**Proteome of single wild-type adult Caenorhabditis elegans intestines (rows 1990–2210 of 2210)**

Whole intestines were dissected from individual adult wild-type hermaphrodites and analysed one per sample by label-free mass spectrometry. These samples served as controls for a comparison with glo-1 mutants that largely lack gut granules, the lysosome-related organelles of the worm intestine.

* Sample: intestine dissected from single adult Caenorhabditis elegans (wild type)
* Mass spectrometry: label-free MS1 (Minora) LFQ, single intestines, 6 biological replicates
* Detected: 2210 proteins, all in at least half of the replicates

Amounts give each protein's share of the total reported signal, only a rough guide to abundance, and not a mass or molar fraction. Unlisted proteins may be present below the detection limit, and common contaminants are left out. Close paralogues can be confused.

| Gene | Description | Share (ppm) |
| --- | --- | --- |
| C36B7.6 | Cleft lip and palate transmembrane protein 1 homolog | 4.8 |
| ddx-19 | RNA helicase | 4.7 |
| F13H10.3 | Sodium-coupled neutral amino acid transporter 9 homolog | 4.7 |
| CELE_Y54E10BR.4 | RNA-binding protein NOB1 | 4.7 |
| mrps-2 | Mitochondrial Ribosomal Protein, Small | 4.7 |
| frm-1 | Moesin/ezrin/radixin homolog 1 | 4.6 |
| CELE_Y59A8B.8 | Gamma-soluble NSF attachment protein | 4.6 |
| CELE_Y54E2A.4 | SEC63 domain-containing protein | 4.6 |
| arx-5 | Probable actin-related protein 2/3 complex subunit 3 | 4.5 |
| CELE_Y54G11A.17 | L51_S25_CI-B8 domain-containing protein | 4.5 |
| oxa-1 | OXA mitochondrial inner membrane insertase homolog | 4.5 |
| CELE_T24H7.3 | DUF727 domain-containing protein | 4.5 |
| moag-4 | Modifier of protein aggregation 4 | 4.5 |
| sec-12 | WD_REPEATS_REGION domain-containing protein | 4.5 |
| mspn-1 | Mitochondrial sorting homolog | 4.5 |
| ttm-1 | Zinc transporter ttm-1 | 4.4 |
| ain-2 | ALG-1 INteracting protein | 4.4 |
| sur-6 | Serine/threonine-protein phosphatase 2A regulatory subunit sur-6 | 4.4 |
| apa-2 | AP-2 complex subunit alpha | 4.4 |
| hmg-12 | High mobility group protein hmg-12 | 4.4 |
| mrps-26 | Mitochondrial Ribosomal Protein, Small | 4.4 |
| imb-1 | Importin N-terminal domain-containing protein | 4.3 |
| mrpl-38 | Mitochondrial Ribosomal Protein, Large | 4.3 |
| ugt-19 | glucuronosyltransferase | 4.3 |
| mrps-10 | Small ribosomal subunit protein uS10m | 4.3 |
| mrpl-46 | Nudix hydrolase domain-containing protein | 4.3 |
| ppk-2 | PIPK domain-containing protein | 4.2 |
| Y48A6B.9 | Enoyl-[acyl-carrier-protein] reductase, mitochondrial | 4.2 |
| pwp-1 | WD_REPEATS_REGION domain-containing protein | 4.2 |
| CELE_Y23H5B.5 | U3 small nucleolar RNA-associated protein 15 homolog | 4.2 |
| nxt-1 | NTF2-related export protein | 4.2 |
| CELE_W07E6.2 | NLE domain-containing protein | 4.2 |
| arrd-25 | Arrestin_C domain-containing protein | 4.1 |
| ant-1.4 | ADP/ATP translocase | 4.1 |
| CELE_F42F12.3 | 3-oxo-5-alpha-steroid 4-dehydrogenase | 4.1 |
| sdha-2 | Succinate dehydrogenase [ubiquinone] flavoprotein subunit, mitochondrial | 4.1 |
| bicd-1 | Protein bicaudal D homolog | 4.1 |
| F53E10.6 | RRP15-like protein | 4.1 |
| mtr-4 | mRNA transport homolog 4 | 4.1 |
| CELE_Y47G6A.21 | DeHydrogenases, Short chain | 4.1 |
| cest-5.2 | Carboxyl ESTerase domain containing | 4.1 |
| mrpl-47 | Mitochondrial Ribosomal Protein, Large | 4.1 |
| gut-2 | U6 snRNA-associated Sm-like protein LSm2 | 4 |
| clec-218 | C-type LECtin | 4 |
| CELE_F55B11.3 | DUF19 domain-containing protein | 3.9 |
| fut-1 | Alpha-(1,3)-fucosyltransferase fut-1 | 3.9 |
| C24D10.6 | CHCH domain-containing protein | 3.9 |
| CELE_K09C4.5 | MFS domain-containing protein | 3.9 |
| pgl-1 | Guanyl-specific ribonuclease pgl-1 | 3.9 |
| hyl-2 | Ceramide synthase hyl-2 | 3.8 |
| catp-8 | Probable manganese-transporting ATPase catp-8 | 3.8 |
| ife-3 | Eukaryotic translation initiation factor 4E-3 | 3.8 |
| CELE_W09D10.4 | Protein phosphatase | 3.8 |
| nuaf-3 | NADH dehydrogenase [ubiquinone] 1 alpha subcomplex assembly factor 3 | 3.7 |
| rab-8 | RAB family | 3.7 |
| CELE_E04F6.15 | DeHydrogenases, Short chain | 3.7 |
| cest-10 | COesterase domain-containing protein | 3.7 |
| bre-1 | GDP-mannose 4,6 dehydratase 1 | 3.7 |
| mff-2 | Mitochondrial fission factor | 3.7 |
| emb-4 | AAA_12 domain-containing protein | 3.7 |
| cest-4 | COesterase domain-containing protein | 3.7 |
| cysl-1 | Cysteine synthase 1 | 3.6 |
| D2005.3 | Uncharacterized protein D2005.3 | 3.6 |
| dlg-1 | Disks large homolog 1 | 3.6 |
| hda-1 | Histone deacetylase 1 | 3.6 |
| CELE_Y48G9A.9 | Tyrosine-protein phosphatase | 3.6 |
| C34H4.1 | Amine oxidase | 3.6 |
| lec-2 | Galectin | 3.6 |
| unc-11 | Phosphatidylinositol-binding clathrin assembly protein unc-11 | 3.6 |
| C24A3.4 | Alpha-methylacyl-CoA racemase | 3.5 |
| CELE_Y87G2A.13 | Lysosomal cobalamin transporter | 3.5 |
| C02F5.3 | Uncharacterized GTP-binding protein C02F5.3 | 3.5 |
| CELE_F49C12.9 | UBA domain-containing protein | 3.5 |
| T09A5.5 | Uncharacterized protein T09A5.5 | 3.5 |
| cyn-10 | Peptidyl-prolyl cis-trans isomerase 10 | 3.5 |
| ver-3 | Tyrosine-protein kinase receptor ver-3 | 3.5 |
| C29E4.12 | Protein FMC1 homolog | 3.4 |
| CELE_Y75B8A.7 | U3 small nucleolar ribonucleoprotein protein MPP10 | 3.4 |
| CELE_E01A2.1 | GCS light chain | 3.4 |
| C01G10.7 | HpcH_HpaI domain-containing protein | 3.4 |
| C25H3.14 | 4HBT domain-containing protein | 3.4 |
| cest-1.2 | Carboxylic ester hydrolase | 3.4 |
| nxf-1 | Nuclear RNA export factor 1 | 3.4 |
| sac-1 | SAC domain-containing protein | 3.3 |
| CELE_ZK1098.11 | Protein NATD1 | 3.3 |
| rnp-5 | RRM domain-containing protein | 3.3 |
| C16C10.4 | Probable histone deacetylase complex subunit SAP18 | 3.3 |
| mrpl-13 | Mitochondrial Ribosomal Protein, Large | 3.3 |
| CELE_T05H10.1 | Ubiquitin carboxyl-terminal hydrolase 47 | 3.3 |
| CELE_T16G1.9 | Ankyrin_rpt-contain_dom domain-containing protein | 3.2 |
| cogc-6 | Conserved oligomeric Golgi complex subunit 6 | 3.2 |
| clpp-1 | ATP-dependent Clp protease proteolytic subunit 1, mitochondrial | 3.2 |
| B0205.13 | NADH dehydrogenase [ubiquinone] 1 alpha subcomplex subunit 1 | 3.2 |
| C48B6.2 | U3 small nucleolar ribonucleoprotein protein imp3 | 3.2 |
| C35D10.5 | Ubiquinol-cytochrome c chaperone domain-containing protein | 3.2 |
| clec-62 | VWFA domain-containing protein | 3.2 |
| C09B8.4 | Transmembrane protein 53 | 3.2 |
| ubl-5 | Ubiquitin-like protein 5 | 3.2 |
| C14C10.5 | Proteasome activator complex subunit 4 | 3.2 |
| rpb-6 | Probable DNA-directed RNA polymerases I, II, and III subunit RPABC2 | 3.1 |
| csn-5 | COP9 signalosome complex subunit 5 | 3.1 |
| tank-1 | Poly [ADP-ribose] polymerase tankyrase | 3.1 |
| CELE_H40L08.1 | UBX domain-containing protein | 3.1 |
| suox-1 | sulfite oxidase | 3.1 |
| CELE_M01G12.9 | Decapping nuclease | 3.1 |
| dnj-1 | DnaJ homolog subfamily B member 1 | 3.1 |
| R144.12 | Uncharacterized protein R144.12 | 3 |
| C16C10.8 | Uncharacterized protein C16C10.8 | 3 |
| npp-13 | Nuclear pore protein | 3 |
| dnc-3 | DyNactin Complex component | 3 |
| CELE_F40G9.5 | Uncharacterized protein | 3 |
| fdps-1 | Farnesyl pyrophosphate synthase | 3 |
| ugt-31 | glucuronosyltransferase | 2.9 |
| T24H10.1 | Putative transcription elongation factor S-II | 2.9 |
| CELE_Y51H4A.15 | Pre-rRNA-processing protein TSR2 homolog | 2.9 |
| clec-57 | C-type LECtin | 2.8 |
| CELE_Y82E9BR.18 | Nuclear export mediator factor NEMF | 2.8 |
| CELE_Y39A1A.22 | Xenotropic and polytropic retrovirus receptor 1 homolog | 2.8 |
| sel-11 | E3 ubiquitin-protein ligase hrd-1 | 2.8 |
| ttr-25 | TransThyretin-Related family domain | 2.8 |
| tatn-1 | Tyrosine aminotransferase | 2.8 |
| arf-6 | ADP-ribosylation factor 6 | 2.8 |
| syx-7 | t-SNARE coiled-coil homology domain-containing protein | 2.8 |
| gldi-11 | SURF6 homolog gldi-11 | 2.7 |
| mrpl-18 | Large ribosomal subunit protein uL18m | 2.7 |
| aly-2 | FoP_duplication domain-containing protein | 2.7 |
| CELE_R02F2.9 | RF_PROK_I domain-containing protein | 2.7 |
| CELE_K07A1.10 | Growth arrest and DNA damage-inducible proteins-interacting protein 1 | 2.7 |
| tre-2 | Trehalase | 2.7 |
| vps-25 | Vacuolar protein-sorting-associated protein 25 | 2.7 |
| ubxn-6 | UBX domain-containing protein 6 | 2.6 |
| ttc-1 | TPR_REGION domain-containing protein | 2.6 |
| xrn-2 | 5'-3' exoribonuclease 2 homolog | 2.6 |
| gcs-1 | Glutamate--cysteine ligase | 2.6 |
| CELE_Y56A3A.7 | Homeobox protein cut-like | 2.6 |
| ule-3 | Uterine Lumin Expressed/locailized | 2.6 |
| gly-7 | Probable N-acetylgalactosaminyltransferase 7 | 2.6 |
| mrpl-55 | Mitochondrial Ribosomal Protein, Large | 2.6 |
| epn-1 | ENTH domain-containing protein | 2.6 |
| CELE_W10G11.19 | DUF4105 domain-containing protein | 2.6 |
| ncap-1 | DUF1681 domain-containing protein | 2.5 |
| pdhk-2 | Probable [pyruvate dehydrogenase (acetyl-transferring)] kinase, mitochondrial | 2.5 |
| CELE_Y54E10A.6 | B3_4 domain-containing protein | 2.5 |
| eppl-1 | Ethanolamine-phosphate phospho-lyase homolog 1 | 2.5 |
| crld-1 | Protein disulfide isomerase crld-1 | 2.5 |
| fis-2 | FIS1-related protein fis-2 | 2.4 |
| ZK1127.4 | Protein BCCIP homolog | 2.4 |
| ddi-1 | Protein DDI1 homolog 1 | 2.4 |
| nid-1 | NIDogen (Basement membrane protein) | 2.4 |
| rsr-1 | PWI domain-containing protein | 2.4 |
| CELE_ZC477.3 | Coiled-coil domain-containing protein 51 | 2.4 |
| nex-2 | Annexin | 2.4 |
| CELE_F01F1.2 | COX assembly mitochondrial protein | 2.3 |
| phip-1 | Protein HIstidine Phosphatase | 2.3 |
| kcc-2 | K+/Cl- Cotransporter | 2.3 |
| mrps-33 | Mitochondrial Ribosomal Protein, Small | 2.3 |
| lonp-2 | Lon protease homolog 2, peroxisomal | 2.3 |
| C45G9.5 | Uncharacterized protein C45G9.5 | 2.3 |
| F37A4.1 | Uncharacterized protein F37A4.1 | 2.3 |
| dhs-20 | DeHydrogenases, Short chain | 2.2 |
| cee-1 | Conserved Edge Expressed protein | 2.2 |
| cul-1 | Cullin-1 | 2.2 |
| vps-35 | Vacuolar protein sorting-associated protein 35 | 2.2 |
| F45G2.10 | MIP18 family protein F45G2.10 | 2.2 |
| rnp-7 | U1 small nuclear ribonucleoprotein 70 kDa | 2.2 |
| CELE_F40F8.5 | Filaggrin-like | 2.2 |
| cyp-35a5 | CYtochrome P450 family | 2.1 |
| eif-2bepsilon | eIF-2B GDP-GTP exchange factor subunit epsilon | 2.1 |
| prp-31 | U4/U6 small nuclear ribonucleoprotein Prp31 | 2.1 |
| cnep-1 | CTD nuclear envelope phosphatase 1 homolog | 2.1 |
| suco-1 | SUN domain-containing protein | 2.1 |
| spt-16 | FACT complex subunit spt-16 | 2 |
| rnst-2 | Ribonuclease T2 protein rnst-2 | 2 |
| CELE_ZC328.3 | VASt domain-containing protein | 2 |
| acl-6 | Probable glycerol-3-phosphate acyltransferase, mitochondrial | 1.9 |
| cyn-15 | PPIase cyclophilin-type domain-containing protein | 1.9 |
| trm-1 | tRNA (guanine(26)-N(2))-dimethyltransferase | 1.9 |
| ddo-1 | D-aspartate oxidase 1 | 1.8 |
| gbh-1 | Probable gamma-butyrobetaine dioxygenase | 1.8 |
| fubl-3 | K Homology domain-containing protein | 1.8 |
| mrps-21 | Mitochondrial Ribosomal Protein, Small | 1.8 |
| mrpl-1 | Mitochondrial Ribosomal Protein, Large | 1.8 |
| C24H12.4 | ATP-dependent RNA helicase | 1.7 |
| ccf-1 | CCR4-NOT transcription complex subunit 7 | 1.7 |
| CELE_K11D12.7 | BPTI/Kunitz inhibitor domain-containing protein | 1.7 |
| Y39A1A.21 | ATP synthase subunit C lysine N-methyltransferase | 1.7 |
| jmjc-1 | Bifunctional lysine-specific demethylase and histidyl-hydroxylase NO66 | 1.7 |
| C33A12.3 | UPF0462 protein C4orf33 homolog | 1.7 |
| CELE_F55F8.2 | ATP-dependent RNA helicase | 1.6 |
| gtl-1 | GTL-1 | 1.6 |
| T01G9.2 | PHAF1 protein T01G9.2 | 1.6 |
| ndx-7 | Putative nudix hydrolase 7 | 1.6 |
| CELE_Y46E12BL.2 | NUC173 domain-containing protein | 1.6 |
| exos-2 | Exosome complex component RRP4 homolog | 1.5 |
| F23B12.7 | Uncharacterized protein F23B12.7 | 1.5 |
| bpnt-1 | 3'(2'), 5'-BisPhosphate NucleoTidase 1 homolog | 1.5 |
| CELE_Y32F6B.1 | Solute carrier organic anion transporter family member | 1.5 |
| dnc-1 | Dynactin subunit 1 | 1.5 |
| CELE_K05C4.5 | WD_REPEATS_REGION domain-containing protein | 1.5 |
| CELE_F13H8.2 | Utp12 domain-containing protein | 1.4 |
| fust-1 | FUS/TLS RNA binding protein homolog | 1.4 |
| R09H10.3 | Probable 5-hydroxyisourate hydrolase R09H10.3 | 1.4 |
| rad-8 | Reticulon-4-interacting protein 1, mitochondrial | 1.4 |
| coa-1 | Cytochrome Oxidase Assembly subunits | 1.3 |
| pro-1 | Pre-rRNA-processing protein pro-1 | 1.3 |
| unc-57 | Endophilin-A homolog | 1.3 |
| cerk-1 | Ceramide kinase 1 | 1.3 |
| CELE_Y18H1A.4 | Histidine phosphatase family protein | 1.3 |
| Y18D10A.9 | Probable cytosolic iron-sulfur protein assembly protein CIAO1 homolog | 1.2 |
| ugt-65 | UDP-glucuronosyltransferase | 1.2 |
| hyl-1 | Ceramide synthase hyl-1 | 1.2 |
| CELE_K11H12.8 | Growth hormone-inducible transmembrane protein | 1.2 |
| rbm-34 | RNA Binding Motif protein homolog | 1.1 |
| CELE_F17H10.1 | GPI inositol-deacylase | 1.1 |
| CELE_Y47D9A.1 | NTP_transferase domain-containing protein | 1.1 |
| C07D10.5 | PAP-associated domain-containing protein | 1 |
| spe-48 | UBA domain-containing protein | 0.94 |
| xrn-1 | 5'-3' exoribonuclease 1 | 0.89 |
| C37H5.13 | Acyl-coenzyme A thioesterase 8 | 0.86 |
| gst-39 | Glutathione S-Transferase | 0.7 |
| nmy-1 | Non-muscle MYosin | 0.55 |